Title: Bos taurus TAPBP TAP binding protein

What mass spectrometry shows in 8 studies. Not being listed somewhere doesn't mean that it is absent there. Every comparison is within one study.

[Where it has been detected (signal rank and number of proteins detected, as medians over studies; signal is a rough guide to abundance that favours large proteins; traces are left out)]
granulosa cells  rank 980 of 4100 (1 study)
testis  rank 1100 of 4400 (1 study)
MDBK cells (Bos taurus with Caprine alphaherpesvirus 1)  rank 1300 of 3100 (1 study)
cumulus cells  rank 1100 of 2100 (1 study)
MDBK cells  rank 1500 of 3100 (1 study)
myoblasts  rank 2400 of 4800 (1 study)
kidney  rank 2600 of 5200 (1 study)
arcuate nucleus  rank 2500 of 4300 (1 study)
anterior pituitary  rank 2600 of 3800 (1 study)